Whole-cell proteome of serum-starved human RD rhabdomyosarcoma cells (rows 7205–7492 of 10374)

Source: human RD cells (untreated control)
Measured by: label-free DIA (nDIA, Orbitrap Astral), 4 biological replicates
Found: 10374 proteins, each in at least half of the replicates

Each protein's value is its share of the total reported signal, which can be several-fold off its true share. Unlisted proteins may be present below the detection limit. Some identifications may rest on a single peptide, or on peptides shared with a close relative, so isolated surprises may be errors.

| rank | gene | protein | abundance (ppm) | detected in |
| --- | --- | --- | --- | --- |
| 7205 | FBXL6 | F-box/LRR-repeat protein 6 | 7 | 4/4 |
| 7206 | HPS5 | BLOC-2 complex member HPS5 | 7 | 4/4 |
| 7207 | TSPAN6 | Tetraspanin-6 | 7 | 4/4 |
| 7208 | ZCCHC4 | rRNA N(6)-adenosine-methyltransferase ZCCHC4 | 7 | 4/4 |
| 7209 | SLC12A6 | Solute carrier family 12 member 6 | 7 | 4/4 |
| 7210 | FLRT2 | Leucine-rich repeat transmembrane protein FLRT2 | 7 | 4/4 |
| 7211 | JADE1 | Protein Jade-1 | 7 | 4/4 |
| 7212 | PTER | N-acetyltaurine hydrolase | 7 | 4/4 |
| 7213 | BRPF3 | Bromodomain and PHD finger-containing protein 3 | 7 | 4/4 |
| 7214 | FANCB | Fanconi anemia group B protein | 6.9 | 4/4 |
| 7215 | BRF2 | Transcription factor IIIB 50 kDa subunit | 6.9 | 4/4 |
| 7216 | MGAT4B | Alpha-1,3-mannosyl-glycoprotein 4-beta-N-acetylglucosaminyltransferase B | 6.9 | 4/4 |
| 7217 | CYP2U1 | Cytochrome P450 2U1 | 6.9 | 4/4 |
| 7218 | NFATC4 | Nuclear factor of activated T-cells, cytoplasmic 4 | 6.9 | 4/4 |
| 7219 | JUN | Transcription factor Jun | 6.9 | 4/4 |
| 7220 | PCMTD1 | Protein-L-isoaspartate O-methyltransferase domain-containing protein 1 | 6.9 | 4/4 |
| 7221 | KLHL26 | Kelch-like protein 26 | 6.9 | 4/4 |
| 7222 | HMBOX1 | Homeobox-containing protein 1 | 6.9 | 4/4 |
| 7223 | ALG12 | Dol-P-Man:Man(7)GlcNAc(2)-PP-Dol alpha-1,6-mannosyltransferase | 6.9 | 4/4 |
| 7224 | B4GALT3 | Beta-1,4-galactosyltransferase 3 | 6.9 | 4/4 |
| 7225 | TBC1D7 | TBC1 domain family member 7 | 6.9 | 4/4 |
| 7226 | RTTN | Rotatin | 6.9 | 4/4 |
| 7227 | NEB | Nebulin | 6.9 | 4/4 |
| 7228 | CENPI | Centromere protein I | 6.9 | 4/4 |
| 7229 | XRCC3 | DNA repair protein XRCC3 | 6.9 | 4/4 |
| 7230 | SLC26A2 | Sulfate transporter | 6.9 | 4/4 |
| 7231 | MIEF1 | Mitochondrial dynamics protein MIEF1 | 6.9 | 4/4 |
| 7232 | NUDT12 | NAD-capped RNA hydrolase NUDT12 | 6.9 | 4/4 |
| 7233 | TAF3 | Transcription initiation factor TFIID subunit 3 | 6.9 | 4/4 |
| 7234 | IFT172 | Intraflagellar transport protein 172 homolog | 6.9 | 4/4 |
| 7235 | TSPAN15 | Tetraspanin-15 | 6.9 | 4/4 |
| 7236 | DEF6 | Differentially expressed in FDCP 6 homolog | 6.9 | 4/4 |
| 7237 | PRKCQ | Protein kinase C theta type | 6.9 | 4/4 |
| 7238 | DTWD1 | tRNA-uridine aminocarboxypropyltransferase 1 | 6.9 | 4/4 |
| 7239 | TMEM243 | Transmembrane protein 243 | 6.9 | 4/4 |
| 7240 | PLEKHG4 | Puratrophin-1 | 6.9 | 4/4 |
| 7241 | RMI2 | RecQ-mediated genome instability protein 2 | 6.9 | 4/4 |
| 7242 | PDE4D | 3',5'-cyclic-AMP phosphodiesterase 4D | 6.9 | 4/4 |
| 7243 | APOBEC3G | DNA dC->dU-editing enzyme APOBEC-3G | 6.9 | 4/4 |
| 7244 | APH1B | Gamma-secretase subunit APH-1B | 6.9 | 4/4 |
| 7245 | SELENOK | Selenoprotein K | 6.9 | 4/4 |
| 7246 | CLCN2 | Chloride channel protein 2 | 6.8 | 4/4 |
| 7247 | FYN | Tyrosine-protein kinase Fyn | 6.8 | 4/4 |
| 7248 | SECISBP2L | Selenocysteine insertion sequence-binding protein 2-like | 6.8 | 4/4 |
| 7249 | TP53I11 | Tumor protein p53-inducible protein 11 | 6.8 | 4/4 |
| 7250 | RSAD1 | Radical S-adenosyl methionine domain-containing protein 1, mitochondrial | 6.8 | 4/4 |
| 7251 | GPCPD1 | Glycerophosphocholine phosphodiesterase GPCPD1 | 6.8 | 4/4 |
| 7252 | ARHGAP42 | Rho GTPase-activating protein 42 | 6.8 | 4/4 |
| 7253 | DIPK2A | Divergent protein kinase domain 2A | 6.8 | 4/4 |
| 7254 | NKX2-4 | Homeobox protein Nkx-2.4 | 6.8 | 4/4 |
| 7255 | RBSN | Rabenosyn-5 | 6.8 | 4/4 |
| 7256 | RMI1 | RecQ-mediated genome instability protein 1 | 6.8 | 4/4 |
| 7257 | TYSND1 | Peroxisomal leader peptide-processing protease | 6.8 | 4/4 |
| 7258 | DNAJB9 | DnaJ homolog subfamily B member 9 | 6.8 | 4/4 |
| 7259 | SPIRE1 | Protein spire homolog 1 | 6.8 | 4/4 |
| 7260 | ORMDL2 | ORM1-like protein 2 | 6.8 | 4/4 |
| 7261 | EFHD1 | EF-hand domain-containing protein D1 | 6.8 | 4/4 |
| 7262 | ALKBH8 | tRNA (carboxymethyluridine(34)-5-O)-methyltransferase ALKBH8 | 6.8 | 4/4 |
| 7263 | NOL12 | Nucleolar protein 12 | 6.8 | 4/4 |
| 7264 | CDKN2B | Cyclin-dependent kinase 4 inhibitor B | 6.8 | 4/4 |
| 7265 | NECTIN1 | Nectin-1 | 6.8 | 4/4 |
| 7266 | ZBTB7A | Zinc finger and BTB domain-containing protein 7A | 6.8 | 4/4 |
| 7267 | SLC38A10 | Solute carrier family 38 member 10 | 6.8 | 4/4 |
| 7268 | FBRS | Probable fibrosin-1 | 6.8 | 4/4 |
| 7269 | SEMA4A | Semaphorin-4A | 6.8 | 3/4 |
| 7270 | RTKN | Rhotekin | 6.8 | 4/4 |
| 7271 | SESTD1 | SEC14 domain and spectrin repeat-containing protein 1 | 6.8 | 4/4 |
| 7272 | AGTPBP1 | Cytosolic carboxypeptidase 1 | 6.8 | 4/4 |
| 7273 | PLEKHA3 | Pleckstrin homology domain-containing family A member 3 | 6.8 | 4/4 |
| 7274 | RNF34 | E3 ubiquitin-protein ligase RNF34 | 6.8 | 4/4 |
| 7275 | PDCD7 | Programmed cell death protein 7 | 6.8 | 4/4 |
| 7276 | CARD8 | Caspase recruitment domain-containing protein 8 | 6.8 | 4/4 |
| 7277 | ZNF696 | Zinc finger protein 696 | 6.7 | 4/4 |
| 7278 | TRERF1 | Transcriptional-regulating factor 1 | 6.7 | 4/4 |
| 7279 | SCNM1 | Sodium channel modifier 1 | 6.7 | 4/4 |
| 7280 | RAB11A | Ras-related protein Rab-11A | 6.7 | 4/4 |
| 7281 | PLD1 | Phospholipase D1 | 6.7 | 4/4 |
| 7282 | CRTC3 | CREB-regulated transcription coactivator 3 | 6.7 | 4/4 |
| 7283 | MBOAT2 | Membrane-bound glycerophospholipid O-acyltransferase 2 | 6.7 | 4/4 |
| 7284 | PHLDA2 | Pleckstrin homology-like domain family A member 2 | 6.7 | 4/4 |
| 7285 | MMP24 | Matrix metalloproteinase-24 | 6.7 | 4/4 |
| 7286 | DPY19L4 | Probable C-mannosyltransferase DPY19L4 | 6.7 | 4/4 |
| 7287 | DIS3L | DIS3-like exonuclease 1 | 6.7 | 4/4 |
| 7288 | TRIM13 | E3 ubiquitin-protein ligase TRIM13 | 6.7 | 4/4 |
| 7289 | NCOA4 | Nuclear receptor coactivator 4 | 6.7 | 4/4 |
| 7290 | TK2 | Thymidine kinase 2, mitochondrial | 6.7 | 4/4 |
| 7291 | LHX9 | LIM/homeobox protein Lhx9 | 6.7 | 4/4 |
| 7292 | CCP110 | Centriolar coiled-coil protein of 110 kDa | 6.7 | 4/4 |
| 7293 | B3GLCT | Beta-1,3-glucosyltransferase | 6.7 | 4/4 |
| 7294 | USP6NL | USP6 N-terminal-like protein | 6.7 | 4/4 |
| 7295 | LRP10 | Low-density lipoprotein receptor-related protein 10 | 6.7 | 4/4 |
| 7296 | TRAF3IP1 | TRAF3-interacting protein 1 | 6.7 | 4/4 |
| 7297 | SUMO3 | Small ubiquitin-related modifier 3 | 6.7 | 4/4 |
| 7298 | ITFG1 | T-cell immunomodulatory protein | 6.7 | 4/4 |
| 7299 | VPS13B | Intermembrane lipid transfer protein VPS13B | 6.7 | 4/4 |
| 7300 | PPP2R3A | Serine/threonine-protein phosphatase 2A regulatory subunit B'' subunit alpha | 6.7 | 4/4 |
| 7301 | MUTYH | Adenine DNA glycosylase | 6.7 | 4/4 |
| 7302 | PRRX2 | Paired mesoderm homeobox protein 2 | 6.7 | 4/4 |
| 7303 | EMILIN2 | EMILIN-2 | 6.7 | 4/4 |
| 7304 | CENPL | Centromere protein L | 6.7 | 4/4 |
| 7305 | DDX11 | ATP-dependent DNA helicase DDX11 | 6.7 | 4/4 |
| 7306 | KRT9 | Keratin, type I cytoskeletal 9 | 6.7 | 4/4 |
| 7307 | CDK19 | Cyclin-dependent kinase 19 | 6.7 | 4/4 |
| 7308 | USP42 | Ubiquitin carboxyl-terminal hydrolase 42 | 6.7 | 4/4 |
| 7309 | CFH | Complement factor H | 6.7 | 4/4 |
| 7310 | RAB3B | Ras-related protein Rab-3B | 6.7 | 4/4 |
| 7311 | TM7SF3 | Transmembrane 7 superfamily member 3 | 6.7 | 4/4 |
| 7312 | SIDT2 | SID1 transmembrane family member 2 | 6.6 | 4/4 |
| 7313 | ARL5A | ADP-ribosylation factor-like protein 5A | 6.6 | 4/4 |
| 7314 | POC5 | Centrosomal protein POC5 | 6.6 | 4/4 |
| 7315 | USP33 | Ubiquitin carboxyl-terminal hydrolase 33 | 6.6 | 4/4 |
| 7316 | TMEM233 | Transmembrane protein 233 | 6.6 | 4/4 |
| 7317 | ZBTB2 | Zinc finger and BTB domain-containing protein 2 | 6.6 | 4/4 |
| 7318 | GPSM2 | G-protein-signaling modulator 2 | 6.6 | 4/4 |
| 7319 | IFT46 | Intraflagellar transport protein 46 homolog | 6.6 | 4/4 |
| 7320 | TAF1 | Transcription initiation factor TFIID subunit 1 | 6.6 | 4/4 |
| 7321 | AMMECR1L | AMMECR1-like protein | 6.6 | 4/4 |
| 7322 | OTUD5 | OTU domain-containing protein 5 | 6.6 | 4/4 |
| 7323 | TANK | TRAF family member-associated NF-kappa-B activator | 6.6 | 4/4 |
| 7324 | YAE1 | Protein YAE1 homolog | 6.6 | 4/4 |
| 7325 | ALAS1 | 5-aminolevulinate synthase, non-specific, mitochondrial | 6.6 | 4/4 |
| 7326 | FCHSD1 | F-BAR and double SH3 domains protein 1 | 6.6 | 4/4 |
| 7327 | XAGE1A | X antigen family member 1 | 6.6 | 4/4 |
| 7328 | DGKE | Diacylglycerol kinase epsilon | 6.6 | 4/4 |
| 7329 | BLTP1 | Bridge-like lipid transfer protein family member 1 | 6.6 | 4/4 |
| 7330 | ATP13A3 | Polyamine-transporting ATPase 13A3 | 6.6 | 4/4 |
| 7331 | ACVR1B | Activin receptor type-1B | 6.6 | 4/4 |
| 7332 | MBNL2 | Muscleblind-like protein 2 | 6.6 | 4/4 |
| 7333 | GALNT10 | Polypeptide N-acetylgalactosaminyltransferase 10 | 6.6 | 4/4 |
| 7334 | HSD17B2 | 17-beta-hydroxysteroid dehydrogenase type 2 | 6.6 | 4/4 |
| 7335 | UIMC1 | BRCA1-A complex subunit RAP80 | 6.6 | 4/4 |
| 7336 | DCX | Neuronal migration protein doublecortin | 6.6 | 4/4 |
| 7337 | PREX1 | Phosphatidylinositol 3,4,5-trisphosphate-dependent Rac exchanger 1 protein | 6.6 | 4/4 |
| 7338 | TTC7B | Tetratricopeptide repeat protein 7B | 6.6 | 4/4 |
| 7339 | SBF2 | Myotubularin-related protein 13 | 6.6 | 4/4 |
| 7340 | PRXL2C | Peroxiredoxin-like 2C | 6.6 | 4/4 |
| 7341 | STK17B | Serine/threonine-protein kinase 17B | 6.6 | 4/4 |
| 7342 | SCN7A | Sodium channel protein type 7 subunit alpha | 6.5 | 4/4 |
| 7343 | BRF1 | Transcription factor IIIB 90 kDa subunit | 6.5 | 4/4 |
| 7344 | RPP25 | Ribonuclease P protein subunit p25 | 6.5 | 4/4 |
| 7345 | TADA3 | Transcriptional adapter 3 | 6.5 | 4/4 |
| 7346 | CCDC102A | Coiled-coil domain-containing protein 102A | 6.5 | 4/4 |
| 7347 | STIM2 | Stromal interaction molecule 2 | 6.5 | 4/4 |
| 7348 | AMPH | Amphiphysin | 6.5 | 4/4 |
| 7349 | DLX1 | Homeobox protein DLX-1 | 6.5 | 4/4 |
| 7350 | DMWD | Dystrophia myotonica WD repeat-containing protein | 6.5 | 4/4 |
| 7351 | DYNC2I1 | Cytoplasmic dynein 2 intermediate chain 1 | 6.5 | 4/4 |
| 7352 | PDSS1 | All trans-polyprenyl-diphosphate synthase PDSS1 | 6.5 | 4/4 |
| 7353 | HMGN4 | High mobility group nucleosome-binding domain-containing protein 4 | 6.5 | 4/4 |
| 7354 | BORCS6 | BLOC-1-related complex subunit 6 | 6.5 | 4/4 |
| 7355 | ZNF8 | Zinc finger protein 8 | 6.5 | 4/4 |
| 7356 | ARHGAP24 | Rho GTPase-activating protein 24 | 6.5 | 4/4 |
| 7357 | SLC35F2 | Solute carrier family 35 member F2 | 6.5 | 4/4 |
| 7358 | SLC25A52 | Mitochondrial nicotinamide adenine dinucleotide transporter SLC25A52 | 6.5 | 4/4 |
| 7359 | TCF7L2 | Transcription factor 7-like 2 | 6.5 | 4/4 |
| 7360 | SNX13 | Sorting nexin-13 | 6.5 | 4/4 |
| 7361 | NDST1 | Bifunctional heparan sulfate N-deacetylase/N-sulfotransferase 1 | 6.5 | 4/4 |
| 7362 | FANCL | E3 ubiquitin-protein ligase FANCL | 6.5 | 4/4 |
| 7363 | ARL10 | ADP-ribosylation factor-like protein 10 | 6.5 | 4/4 |
| 7364 | PRR12 | Proline-rich protein 12 | 6.5 | 4/4 |
| 7365 | MITD1 | MIT domain-containing protein 1 | 6.5 | 4/4 |
| 7366 | KAT6A | Histone acetyltransferase KAT6A | 6.5 | 4/4 |
| 7367 | ARHGDIB | Rho GDP-dissociation inhibitor 2 | 6.5 | 4/4 |
| 7368 | LRP5 | Low-density lipoprotein receptor-related protein 5 | 6.5 | 4/4 |
| 7369 | FBXW2 | F-box/WD repeat-containing protein 2 | 6.5 | 4/4 |
| 7370 | POLR3G | DNA-directed RNA polymerase III subunit RPC7 | 6.5 | 4/4 |
| 7371 | FBN1 | Fibrillin-1 | 6.5 | 4/4 |
| 7372 | FBXL8 | F-box/LRR-repeat protein 8 | 6.5 | 4/4 |
| 7373 | DHRSX | Polyprenol dehydrogenase | 6.4 | 4/4 |
| 7374 | REPS2 | RalBP1-associated Eps domain-containing protein 2 | 6.4 | 4/4 |
| 7375 | CCNT2 | Cyclin-T2 | 6.4 | 4/4 |
| 7376 | PNPLA7 | Patatin-like phospholipase domain-containing protein 7 | 6.4 | 4/4 |
| 7377 | MAP3K6 | Mitogen-activated protein kinase kinase kinase 6 | 6.4 | 4/4 |
| 7378 | NPTX2 | Neuronal pentraxin-2 | 6.4 | 4/4 |
| 7379 | LPCAT2 | Lysophosphatidylcholine acyltransferase 2 | 6.4 | 4/4 |
| 7380 | UBXN8 | UBX domain-containing protein 8 | 6.4 | 4/4 |
| 7381 | LOX | Protein-lysine 6-oxidase | 6.4 | 4/4 |
| 7382 | OCC1 | Overexpressed in colon carcinoma 1 protein | 6.4 | 4/4 |
| 7383 | TRO | Trophinin | 6.4 | 4/4 |
| 7384 | NRIP1 | Nuclear receptor-interacting protein 1 | 6.4 | 4/4 |
| 7385 | PERP | p53 apoptosis effector related to PMP-22 | 6.4 | 4/4 |
| 7386 | ZFHX4 | Zinc finger homeobox protein 4 | 6.4 | 4/4 |
| 7387 | MSL3 | MSL complex subunit 3 | 6.4 | 4/4 |
| 7388 | MAGI3 | Membrane-associated guanylate kinase, WW and PDZ domain-containing protein 3 | 6.4 | 4/4 |
| 7389 | WASF3 | Actin-binding protein WASF3 | 6.4 | 4/4 |
| 7390 | ZNF106 | Zinc finger protein 106 | 6.4 | 4/4 |
| 7391 | PTOV1 | Prostate tumor-overexpressed gene 1 protein | 6.4 | 4/4 |
| 7392 | TBC1D25 | TBC1 domain family member 25 | 6.4 | 4/4 |
| 7393 | CCDC174 | Coiled-coil domain-containing protein 174 | 6.4 | 4/4 |
| 7394 | NCBP2AS2 | Protein NCBP2AS2 | 6.4 | 4/4 |
| 7395 | ZSCAN25 | Zinc finger and SCAN domain-containing protein 25 | 6.4 | 4/4 |
| 7396 | MNT | Max-binding protein MNT | 6.4 | 4/4 |
| 7397 | RGP1 | RAB6A-GEF complex partner protein 2 | 6.4 | 4/4 |
| 7398 | CRELD1 | Protein disulfide isomerase CRELD1 | 6.4 | 4/4 |
| 7399 | PGR | Progesterone receptor | 6.4 | 3/4 |
| 7400 | HABP4 | Intracellular hyaluronan-binding protein 4 | 6.4 | 4/4 |
| 7401 | GTF2IRD1 | General transcription factor II-I repeat domain-containing protein 1 | 6.4 | 4/4 |
| 7402 | MMP24OS | Protein MMP24OS | 6.4 | 4/4 |
| 7403 | CPT1C | Palmitoyl thioesterase CPT1C | 6.4 | 4/4 |
| 7404 | CA13 | Carbonic anhydrase 13 | 6.4 | 4/4 |
| 7405 | MAGI1 | Membrane-associated guanylate kinase, WW and PDZ domain-containing protein 1 | 6.4 | 4/4 |
| 7406 | VEZT | Vezatin | 6.4 | 4/4 |
| 7407 | TOMM40L | Mitochondrial import receptor subunit TOM40B | 6.4 | 4/4 |
| 7408 | RAD54B | DNA repair and recombination protein RAD54B | 6.4 | 4/4 |
| 7409 | IFT70A | Intraflagellar transport protein 70A | 6.4 | 4/4 |
| 7410 | CDKN2D | Cyclin-dependent kinase 4 inhibitor D | 6.4 | 4/4 |
| 7411 | DENND4B | DENN domain-containing protein 4B | 6.4 | 4/4 |
| 7412 | DUSP14 | Dual specificity protein phosphatase 14 | 6.4 | 4/4 |
| 7413 | TYMP | Thymidine phosphorylase | 6.3 | 4/4 |
| 7414 | KIFC3 | Kinesin-like protein KIFC3 | 6.3 | 4/4 |
| 7415 | MARCHF6 | E3 ubiquitin-protein ligase MARCHF6 | 6.3 | 4/4 |
| 7416 | KBTBD4 | Kelch repeat and BTB domain-containing protein 4 | 6.3 | 4/4 |
| 7417 | GZF1 | GDNF-inducible zinc finger protein 1 | 6.3 | 4/4 |
| 7418 | ARHGAP26 | Rho GTPase-activating protein 26 | 6.3 | 4/4 |
| 7419 | MUS81 | Structure-specific endonuclease subunit MUS81 | 6.3 | 4/4 |
| 7420 | MAPK7 | Mitogen-activated protein kinase 7 | 6.3 | 4/4 |
| 7421 | CASTOR1 | Cytosolic arginine sensor for mTORC1 subunit 1 | 6.3 | 4/4 |
| 7422 | KRT17 | Keratin, type I cytoskeletal 17 | 6.3 | 4/4 |
| 7423 | ATXN1 | Ataxin-1 | 6.3 | 4/4 |
| 7424 | NDUFAF6 | NADH dehydrogenase (ubiquinone) complex I, assembly factor 6 | 6.3 | 4/4 |
| 7425 | AMIGO2 | Amphoterin-induced protein 2 | 6.3 | 4/4 |
| 7426 | YIPF1 | Protein YIPF1 | 6.3 | 4/4 |
| 7427 | UBA7 | Ubiquitin-like modifier-activating enzyme 7 | 6.3 | 4/4 |
| 7428 | MAFG | Transcription factor MafG | 6.3 | 4/4 |
| 7429 | FCHSD2 | F-BAR and double SH3 domains protein 2 | 6.3 | 4/4 |
| 7430 | PROSER3 | Proline and serine-rich protein 3 | 6.3 | 4/4 |
| 7431 | PPP2R5B | Serine/threonine-protein phosphatase 2A 56 kDa regulatory subunit beta isoform | 6.3 | 4/4 |
| 7432 | EIF2AK3 | Eukaryotic translation initiation factor 2-alpha kinase 3 | 6.3 | 4/4 |
| 7433 | CUX2 | Homeobox protein cut-like 2 | 6.3 | 4/4 |
| 7434 | SUPT20H | Transcription factor SPT20 homolog | 6.3 | 4/4 |
| 7435 | SIRT5 | NAD-dependent protein deacylase sirtuin-5, mitochondrial | 6.3 | 4/4 |
| 7436 | ANKRD11 | Ankyrin repeat domain-containing protein 11 | 6.3 | 4/4 |
| 7437 | SDK1 | Protein sidekick-1 | 6.3 | 4/4 |
| 7438 | UNC5C | Netrin receptor UNC5C | 6.3 | 4/4 |
| 7439 | AKAP11 | A-kinase anchor protein 11 | 6.3 | 4/4 |
| 7440 | BICRA | BRD4-interacting chromatin-remodeling complex-associated protein | 6.3 | 4/4 |
| 7441 | TUBGCP5 | Gamma-tubulin complex component 5 | 6.3 | 4/4 |
| 7442 | HPSE | Heparanase | 6.3 | 4/4 |
| 7443 | NYNRIN | Protein NYNRIN | 6.3 | 4/4 |
| 7444 | SRPX2 | Sushi repeat-containing protein SRPX2 | 6.3 | 4/4 |
| 7445 | MAPKBP1 | Mitogen-activated protein kinase-binding protein 1 | 6.3 | 4/4 |
| 7446 | RBIS | Ribosomal biogenesis factor | 6.3 | 4/4 |
| 7447 | GDF15 | Growth/differentiation factor 15 | 6.3 | 4/4 |
| 7448 | MROH1 | Maestro heat-like repeat-containing protein family member 1 | 6.3 | 4/4 |
| 7449 | FER | Tyrosine-protein kinase Fer | 6.3 | 4/4 |
| 7450 | GATAD1 | GATA zinc finger domain-containing protein 1 | 6.3 | 4/4 |
| 7451 | E2F5 | Transcription factor E2F5 | 6.3 | 4/4 |
| 7452 | CCDC77 | Coiled-coil domain-containing protein 77 | 6.3 | 4/4 |
| 7453 | APPBP2 | Amyloid protein-binding protein 2 | 6.3 | 4/4 |
| 7454 | C3 | Complement C3 | 6.3 | 4/4 |
| 7455 | ATG14 | Beclin 1-associated autophagy-related key regulator | 6.2 | 4/4 |
| 7456 | USP20 | Ubiquitin carboxyl-terminal hydrolase 20 | 6.2 | 4/4 |
| 7457 | KXD1 | KxDL motif-containing protein 1 | 6.2 | 4/4 |
| 7458 | ABRAXAS1 | BRCA1-A complex subunit Abraxas 1 | 6.2 | 4/4 |
| 7459 | TMEM63A | Mechanosensitive cation channel TMEM63A | 6.2 | 4/4 |
| 7460 | DENND10 | DENN domain-containing protein 10 | 6.2 | 4/4 |
| 7461 | PCDHB3 | Protocadherin beta-3 | 6.2 | 4/4 |
| 7462 | ARHGAP23 | Rho GTPase-activating protein 23 | 6.2 | 4/4 |
| 7463 | CPLX1 | Complexin-1 | 6.2 | 4/4 |
| 7464 | PIGN | GPI ethanolamine phosphate transferase 1 | 6.2 | 4/4 |
| 7465 | MELK | Maternal embryonic leucine zipper kinase | 6.2 | 4/4 |
| 7466 | PSTPIP2 | Proline-serine-threonine phosphatase-interacting protein 2 | 6.2 | 4/4 |
| 7467 | GPRASP2 | G-protein coupled receptor-associated sorting protein 2 | 6.2 | 4/4 |
| 7468 | MUL1 | Mitochondrial ubiquitin ligase activator of NFKB 1 | 6.2 | 4/4 |
| 7469 | UPRT | Uracil phosphoribosyltransferase homolog | 6.2 | 4/4 |
| 7470 | RBFOX1 | RNA binding protein fox-1 homolog 1 | 6.2 | 4/4 |
| 7471 | CORO2B | Coronin-2B | 6.2 | 4/4 |
| 7472 | SMDT1 | Essential MCU regulator, mitochondrial | 6.2 | 4/4 |
| 7473 | METTL18 | Histidine protein methyltransferase 1 homolog | 6.2 | 4/4 |
| 7474 | MSL1 | Male-specific lethal 1 homolog | 6.2 | 4/4 |
| 7475 | ATP9B | Probable phospholipid-transporting ATPase IIB | 6.2 | 4/4 |
| 7476 | LRR1 | Leucine-rich repeat protein 1 | 6.2 | 4/4 |
| 7477 | HPS3 | BLOC-2 complex member HPS3 | 6.2 | 4/4 |
| 7478 | DNMT3B | DNA (cytosine-5)-methyltransferase 3B | 6.2 | 4/4 |
| 7479 | ATP11A | Phospholipid-transporting ATPase IH | 6.2 | 4/4 |
| 7480 | LLGL2 | LLGL scribble cell polarity complex component 2 | 6.2 | 4/4 |
| 7481 | MIGA1 | Mitoguardin 1 | 6.2 | 4/4 |
| 7482 | EXT1 | Exostosin-1 | 6.2 | 4/4 |
| 7483 | CEP128 | Centrosomal protein of 128 kDa | 6.2 | 4/4 |
| 7484 | ARHGAP6 | Rho GTPase-activating protein 6 | 6.2 | 4/4 |
| 7485 | ZNF618 | Zinc finger protein 618 | 6.2 | 4/4 |
| 7486 | TAB3 | TGF-beta-activated kinase 1 and MAP3K7-binding protein 3 | 6.2 | 4/4 |
| 7487 | GRK5 | G protein-coupled receptor kinase 5 | 6.2 | 4/4 |
| 7488 | RCAN1 | Calcipressin-1 | 6.2 | 4/4 |
| 7489 | VAMP8 | Vesicle-associated membrane protein 8 | 6.2 | 4/4 |
| 7490 | NPC1L1 | NPC1-like intracellular cholesterol transporter 1 | 6.2 | 4/4 |
| 7491 | ANKRD26 | Ankyrin repeat domain-containing protein 26 | 6.2 | 4/4 |
| 7492 | AIF1L | Allograft inflammatory factor 1-like | 6.2 | 4/4 |